== Adenosine deaminase (ADA), Homo sapiens (entries 1 to 214 of 644) ==

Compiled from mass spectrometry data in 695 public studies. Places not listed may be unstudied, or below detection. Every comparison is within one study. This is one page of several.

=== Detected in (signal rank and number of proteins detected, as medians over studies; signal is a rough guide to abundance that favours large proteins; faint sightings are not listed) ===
- HPB-ALL cells — no. 47 of 3200 (1 study)
- MOLT-4 cells — no. 65 of 5600 (2 studies, 60 to 70)
- Jurkat cells — no. 68 of 5000 (20 studies, middle half 50 to 100)
- peripheral blood leukocytes — no. 97 of 4100 (1 study)
- CCRF-CEM cells — no. 95 of 3600 (1 study)
- SUP-T1 cells — no. 88 of 2700 (2 studies, 81 to 94)
- KARPAS-45 cells — no. 120 of 3400 (1 study)
- thymus — no. 120 of 3100 (1 study)
- ALL-SIL cells — no. 130 of 3300 (1 study)
- ME-1 cells — no. 170 of 5800 (1 study)
- jejunal enterocytes — no. 210 of 6200 (1 study)
- P12-ICHIKAWA cells — no. 170 of 3300 (1 study)
- T-ALL cells — no. 260 of 4800 (2 studies, 180 to 350)
- jejunal mucosa — no. 320 of 6400 (1 study)
- TEX cells — no. 340 of 6800 (1 study)
- NALM-6 cells — no. 390 of 8100 (1 study)
- T2 cells — no. 300 of 4700 (1 study)
- KG-1a cells — no. 400 of 6000 (1 study)
- PEER cells — no. 300 of 3400 (1 study)
- OPM-2 cells — no. 520 of 8100 (1 study)
- HSB-2 cells — no. 340 of 3300 (1 study)
- LOUCY cells — no. 380 of 3600 (1 study)
- small intestine epithelium — no. 190 of 890 (1 study)
- KMS-34 cells — no. 450 of 4700 (1 study)
- LP-1 cells — no. 610 of 8100 (1 study)
- AMO-1 cells — no. 420 of 3900 (2 studies, 200 to 650)
- myospheres — no. 340 of 2500 (1 study)
- leukemic stem/progenitor cells — no. 630 of 7800 (1 study)
- feces (microbial community with Homo sapiens) — no. 96 of 180 (1 study)
- umbilical cord blood — no. 360 of 2200 (1 study)
- bone marrow leukemic blasts — no. 360 of 2200 (1 study)
- RS4;11 cells — no. 610 of 5800 (1 study)
- circulating osteoprogenitor cells — no. 460 of 2900 (1 study)
- NCI-H929 cells — no. 790 of 8500 (1 study)
- SKM-1 cells — no. 670 of 6000 (1 study)
- intestine — no. 410 of 2200 (1 study)
- mobilized peripheral blood CD34+ cells — no. 840 of 8300 (1 study)
- duodenum — no. 350 of 1300 (2 studies, 330 to 380)
- CD8+ T cell clones — no. 520 of 2800 (1 study)
- feces — no. 240 of 610 (1 study)
- intrahepatic cholangiocarcinoma cell lines — no. 520 of 2700 (1 study)
- MM.1S cells — no. 770 of 5600 (8 studies, middle half 500 to 940)
- blood outgrowth endothelial cells — no. 940 of 8300 (1 study)
- pericytes (Homo sapiens with Severe acute respiratory syndrome coronavirus 2) — no. 840 of 6500 (1 study)
- stool — no. 200 of 370 (1 study)
- ML-2 cells — no. 820 of 5800 (1 study)
- HMy2.C1R cells — no. 950 of 7700 (1 study)
- SK-N-BE(2) cells — no. 950 of 7600 (1 study)
- brown adipocytes — no. 600 of 3100 (1 study)
- A431/CCKBR cells — no. 660 of 3500 (1 study)
- spleen — no. 650 of 3200 (1 study)
- cardiac endothelial cells — no. 1100 of 8400 (1 study)
- pericytes (Homo sapiens with Human immunodeficiency virus 1 with Severe acute respiratory syndrome coronavirus 2) — no. 940 of 6500 (1 study)
- macrophages — no. 730 of 3900 (1 study)
- SD-1 cells — no. 900 of 5700 (1 study)
- lentoid bodies — no. 1100 of 8700 (1 study)
- mature monocyte-derived dendritic cells (Homo sapiens with human herpesvirus 1) — no. 730 of 3800 (1 study)
- AML blasts — no. 900 of 5800 (2 studies, 760 to 1000)
- CD34+ hematopoietic stem/progenitor cells — no. 1000 of 7000 (1 study)
- EA.hy926 cells — no. 1100 of 7900 (2 studies, 830 to 1300)
- NCI-H2030 cells — no. 900 of 5600 (2 studies, 730 to 1100)
- fibroblasts (Homo sapiens with Murine respirovirus) — no. 1000 of 7300 (1 study)
- pericytes — no. 980 of 6500 (1 study)
- Ramos cells — no. 830 of 4500 (5 studies, 720 to 1300)
- cultured adipocytes — no. 960 of 6000 (1 study)
- CD34+ bone marrow cells — no. 810 of 4100 (1 study)
- iPSC-derived midbrain progenitor cells — no. 1000 of 6700 (1 study)
- MOLT-16 cells — no. 740 of 3400 (1 study)
- OKF6/TERT1 cells — no. 860 of 4100 (1 study)
- CD4+ CAR-T cells — no. 960 of 5100 (1 study)
- sputum — no. 700 of 2600 (1 study)
- CD4+CCR6+ T cells — no. 980 of 5000 (1 study)
- retinal pigment epithelium — no. 1200 of 7100 (1 study)
- PLB-985 cells — no. 1100 of 5900 (1 study)
- SGBS preadipocytes — no. 730 of 2600 (1 study)
- KBM-7 cells — no. 1200 of 7500 (1 study)
- monocyte-derived macrophages — no. 1000 of 5000 (4 studies, 790 to 1500)
- skeletal muscle myotubes — no. 860 of 3400 (2 studies, 830 to 890)
- blood — no. 860 of 3400 (1 study)
- bone marrow plasma cells — no. 1100 of 4900 (2 studies, 950 to 1200)
- iPSC-derived microglia — no. 1000 of 4800 (4 studies, 440 to 2200)
- bone marrow — no. 940 of 3800 (2 studies, 550 to 1300)
- CD8+ CAR-T cells — no. 1200 of 6400 (1 study)
- naive T cells — no. 1100 of 5400 (1 study)
- peripheral blood mononuclear cells — no. 1200 of 5900 (5 studies, 1200 to 2800)
- AML cells — no. 1200 of 5800 (4 studies, 940 to 1900)
- lung endothelial cells — no. 1400 of 8500 (1 study)
- HFFF2 cells — no. 1300 of 6700 (1 study)
- iPSC-derived myoblasts — no. 1200 of 5700 (1 study)
- BT12 cells — no. 780 of 2400 (1 study)
- lymphoblastoid cells — no. 980 of 3600 (2 studies, 600 to 1400)
- liver endothelial cells — no. 1500 of 8400 (1 study)
- monocytes — no. 900 of 3000 (3 studies, 610 to 1600)
- HFFF2 cells (Homo sapiens with Human betaherpesvirus 5) — no. 1400 of 6800 (1 study)
- osteoblasts — no. 1400 of 7100 (1 study)
- EOL-1 cells — no. 1300 of 5900 (1 study)
- monocyte-derived mature dendritic cells (Homo sapiens with Human alphaherpesvirus 1) — no. 1100 of 3900 (1 study)
- A549 cells (Homo sapiens with Simian adenovirus Y25 with Severe acute respiratory syndrome coronavirus 2) — no. 1400 of 6400 (1 study)
- U1 cells (Homo sapiens with Human immunodeficiency virus 1) — no. 1400 of 6400 (1 study)
- NCI-H1568 cells — no. 1500 of 7200 (1 study)
- SCC61 cells — no. 1000 of 3300 (1 study)
- activated CD4+ T cells — no. 1000 of 3400 (1 study)
- urothelial tumor cells — no. 1100 of 3700 (1 study)
- brain endothelial cells — no. 1700 of 8500 (1 study)
- memory T cells — no. 1400 of 5500 (1 study)
- conventional CD4+ T cells — no. 1000 of 3000 (1 study)
- kidney endothelial cells — no. 1700 of 8500 (1 study)
- cervical squamous cell carcinoma cells — no. 1500 of 6300 (1 study)
- peripheral blood leukemia cells — no. 1400 of 5600 (3 studies, 1000 to 1800)
- RPMI-8226 cells — no. 1300 of 4900 (3 studies, 1100 to 1500)
- GSC456 glioblastoma stem cells — no. 1600 of 7000 (1 study)
- MV4-11 cells — no. 1500 of 6300 (6 studies, 590 to 2500)
- NB4 cells — no. 1300 of 4900 (2 studies, 220 to 2400)
- pancreatic cancer cell lines — no. 1100 of 3500 (1 study)
- urothelial tumoroids — no. 1200 of 3800 (1 study)
- iPSC-derived macrophages — no. 1400 of 5300 (3 studies, 1200 to 2300)
- colon — no. 1300 of 4800 (3 studies, 1000 to 4500)
- A-498 cells — no. 1700 of 7400 (1 study)
- endothelial colony forming cells — no. 1800 of 8300 (1 study)
- U937 cells — no. 1400 of 5400 (6 studies, 990 to 1700)
- SKOV3-IP1 cells — no. 1500 of 6300 (1 study)
- Hs 578T cells — no. 1400 of 5500 (1 study)
- coronary artery endothelial cells — no. 1400 of 4700 (3 studies, 1200 to 2300)
- cancer cell lines — no. 1600 of 6600 (1 study)
- Panc-1 cells — no. 1500 of 5900 (7 studies, 800 to 3000)
- QH cells — no. 1200 of 3500 (1 study)
- HGEK-16 gingival keratinocytes (Homo sapiens with Aggregatibacter aphrophilus with Aggregatibacter actinomycetemcomitans) — no. 1200 of 3300 (1 study)
- H1299 cells — no. 1800 of 7300 (3 studies, 1700 to 3800)
- iPSC-derived astrocytes (Homo sapiens with JC polyomavirus) — no. 1800 of 7600 (1 study)
- HGEK-16 gingival keratinocytes (Homo sapiens with Aggregatibacter aphrophilus) — no. 1200 of 3300 (1 study)
- heart left ventricle — no. 1700 of 6800 (2 studies, 1600 to 1800)
- CD3+ T cells — no. 1200 of 3100 (1 study)
- RCC4 cells — no. 1700 of 6300 (1 study)
- coronary artery smooth muscle cells — no. 1300 of 3600 (2 studies, 1000 to 1500)
- monocytes (Homo sapiens with Zika virus) — no. 1100 of 2800 (1 study)
- embryoid bodies — no. 1800 of 7200 (1 study)
- CD4+ T cells — no. 1900 of 7700 (3 studies, 1000 to 3100)
- HFFF-TERT fibroblasts (Homo sapiens with Human betaherpesvirus 5) — no. 1800 of 7000 (2 studies, 1600 to 2100)
- HFFF-TERT fibroblasts — no. 1800 of 6900 (2 studies, 1600 to 2000)
- iPSC-derived retinal pigment epithelium — no. 1900 of 7600 (1 study)
- KG-1 cells — no. 1700 of 6000 (1 study)
- HGEK-16 gingival keratinocytes (Homo sapiens with Aggregatibacter actinomycetemcomitans) — no. 1300 of 3300 (1 study)
- SUM159PT cells — no. 1800 of 6400 (3 studies, 1600 to 3600)
- diffuse intrinsic pontine glioma cells — no. 1400 of 4100 (1 study)
- HFFF-TERT fibroblasts (Homo sapiens with human cytomegalovirus) — no. 1700 of 5800 (1 study)
- SEM cells — no. 2000 of 8100 (1 study)
- PANC-1 and stellate cell co-culture — no. 1100 of 2200 (1 study)
- synovial fibroblasts — no. 1800 of 6000 (1 study)
- A431 cells — no. 1500 of 4400 (3 studies, 1500 to 2600)
- cultured cancer cells — no. 2100 of 8300 (1 study)
- HGEK-16 gingival keratinocytes — no. 1300 of 3100 (1 study)
- HFFF-TERT fibroblasts (Homo sapiens with Vaccinia virus) — no. 1900 of 6900 (2 studies, 1600 to 2200)
- CD8+ T cells — no. 1200 of 2600 (3 studies, 930 to 1600)
- mature monocyte-derived dendritic cells — no. 1400 of 3800 (1 study)
- right atrium — no. 1700 of 5200 (2 studies)
- soleus muscle — no. 1800 of 5800 (1 study)
- bronchial epithelial cells (Homo sapiens with Severe acute respiratory syndrome coronavirus 2) — no. 1700 of 5400 (1 study)
- kidney tubular epithelial cells — no. 2200 of 9200 (1 study)
- dermal fibroblasts — no. 1700 of 5300 (10 studies, middle half 1300 to 2300)
- keratinocytes — no. 1600 of 4600 (2 studies, 860 to 2300)
- monocyte-derived mature dendritic cells — no. 1500 of 3900 (1 study)
- T cells — no. 1400 of 3300 (6 studies, 51 to 2600)
- urothelial cells — no. 2100 of 7500 (1 study)
- SIG-M5 cells — no. 1800 of 5800 (1 study)
- tumor interstitial fluid — no. 1100 of 2200 (1 study)
- bronchial epithelial cells — no. 1800 of 5500 (1 study)
- esophagus — no. 1700 of 4700 (2 studies, 1200 to 2200)
- aortic endothelial cells — no. 1900 of 6100 (2 studies, 1700 to 2200)
- A549 cells (Homo sapiens with Influenza A virus) — no. 2100 of 7100 (4 studies, 1500 to 3200)
- induced regulatory T cells — no. 1400 of 3500 (1 study)
- JJN-3 cells — no. 2300 of 8400 (1 study)
- cardiac fibroblasts — no. 1400 of 3200 (2 studies)
- OE19 cells — no. 1400 of 3200 (1 study)
- fibroblasts (Homo sapiens with human cytomegalovirus) — no. 2000 of 6600 (1 study)
- bronchial epithelial cells (Homo sapiens with Severe acute respiratory syndrome-related coronavirus) — no. 1800 of 5400 (1 study)
- synovial membrane — no. 2100 of 7000 (1 study)
- HL-60 cells — no. 1500 of 3800 (5 studies, 870 to 3100)
- epidermis of skin equivalent — no. 1500 of 3700 (1 study)
- HPAC cells — no. 2000 of 6100 (1 study)
- patient-derived glioblastoma cells — no. 1600 of 4100 (1 study)
- monocyte-derived mature dendritic cells (Homo sapiens with Human alphaherpesvirus 2) — no. 1600 of 3900 (1 study)
- valve interstitial cells — no. 2200 of 7600 (1 study)
- internal thoracic artery endothelial cells — no. 1400 of 3000 (1 study)
- intervertebral disc — no. 950 of 1400 (1 study)
- microglia — no. 2200 of 7200 (1 study)
- HK-2 cells (Homo sapiens with Severe acute respiratory syndrome coronavirus 2) — no. 1700 of 4300 (1 study)
- SW620 cells — no. 2100 of 6700 (4 studies, 1500 to 2800)
- RT-112 cells — no. 1300 of 2600 (1 study)
- regulatory T cells — no. 1400 of 3100 (1 study)
- neutrophils — no. 1400 of 2900 (5 studies, 330 to 1700)
- MUTZ-3 cells — no. 1700 of 4200 (1 study)
- urothelial cells (Homo sapiens with BK polyomavirus) — no. 2200 of 7500 (1 study)
- BT40 cells — no. 1800 of 4600 (1 study)
- pleura — no. 2000 of 5500 (1 study)
- A549 cells — no. 2100 of 6500 (24 studies, middle half 1800 to 2500)
- 1321N1 cells — no. 2800 of 11000 (1 study)
- OCI-AML5 cells — no. 2000 of 5900 (1 study)
- SW1990 cells — no. 2200 of 7000 (1 study)
- endothelial cells — no. 1800 of 4300 (1 study)
- meibomian gland carcinoma cells — no. 1700 of 3800 (1 study)
- mesangial cells — no. 2200 of 6800 (1 study)
- PL-21 cells — no. 2100 of 5700 (1 study)
- proximal tubular epithelial cells — no. 2200 of 6400 (1 study)
- HUVEC — no. 2200 of 6500 (5 studies, 1500 to 3500)
- acute myeloid leukemia cells — no. 1800 of 4300 (1 study)
- choroid plexus organoids — no. 2200 of 6300 (1 study)
- peripheral blood AML blasts — no. 2000 of 5500 (1 study)
- C1R cells — no. 1300 of 2200 (1 study)
- foreskin fibroblasts — no. 2400 of 7200 (1 study)
- SCaBER cells — no. 2100 of 5400 (1 study)
- A549-ACE2 cells (Homo sapiens with Severe acute respiratory syndrome coronavirus 2) — no. 2100 of 5700 (3 studies, 1400 to 3400)
- OVCAR-8 cells — no. 2200 of 6000 (1 study)
- H460 cells — no. 2300 of 6500 (1 study)
- TT cells — no. 2600 of 8100 (1 study)